## Caenorhabditis elegans NADH dehydrogenase [ubiquinone] 1 beta subcomplex subunit 7 (ndub-7)

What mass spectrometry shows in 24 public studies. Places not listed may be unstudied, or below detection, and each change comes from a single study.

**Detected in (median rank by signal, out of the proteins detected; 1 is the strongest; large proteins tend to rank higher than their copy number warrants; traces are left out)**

• L4 larva | no. 690 of 3800 (2 studies, 690 to 700)
• gravid adult | no. 660 of 3400 (1 study)
• larva | no. 730 of 3300 (1 study)
• whole organism | no. 960 of 4100 (6 studies, 680 to 2700)
• intestine | no. 730 of 2100 (1 study)
• dauer larva | no. 890 of 3100 (1 study)
• whole animal | no. 1300 of 5000 (3 studies, 1200 to 2500)
• whole body | no. 1300 of 5200 (6 studies, 880 to 3100)
• gonad | no. 970 of 2500 (1 study)
• adult worm | no. 920 of 2100 (1 study)
• young adult | no. 1900 of 5200 (2 studies, 1100 to 2700)

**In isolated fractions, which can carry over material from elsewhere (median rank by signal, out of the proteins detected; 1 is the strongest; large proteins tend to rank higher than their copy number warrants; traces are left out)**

• L4 larva, mitochondria | no. 540 of 5900 (1 study)
• whole animal, polysomes | no. 410 of 2900 (1 study)

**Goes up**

• insoluble protein aggregates from Caenorhabditis elegans | day 6 vs day 0, wild type | 1.7x (n=3)

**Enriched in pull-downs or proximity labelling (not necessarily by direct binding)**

• streptavidin pull-downs from whole-worm lysates of Caenorhabditis elegans | SUTU-7::TurboID pull-down vs rab-3 promoter TurboID control pull-down | 9.6x (n=3)

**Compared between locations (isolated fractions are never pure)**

• Caenorhabditis elegans | gonad vs intestine, single-worm tissue | 1.8x lower (n=6)
• Caenorhabditis elegans | gonad vs intestine, tissue pooled from five worms | 2.8x lower (n=4)